## Hordeum vulgare F2CSX2, 60S ribosomal protein L18a

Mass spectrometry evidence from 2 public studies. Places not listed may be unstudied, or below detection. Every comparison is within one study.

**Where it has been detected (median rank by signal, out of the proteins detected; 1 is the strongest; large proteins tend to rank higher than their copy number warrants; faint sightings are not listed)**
- root tip [no. 380 of 3900 (1 study)]
- root [no. 290 of 1900 (1 study)]
- shoot [no. 340 of 1800 (1 study)]

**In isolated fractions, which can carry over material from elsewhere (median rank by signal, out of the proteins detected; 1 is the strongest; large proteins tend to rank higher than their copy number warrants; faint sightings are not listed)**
- root tip, chromosome-depleted fraction [no. 61 of 4200 (1 study)]
- root tip, chromosomes [no. 290 of 3400 (1 study)]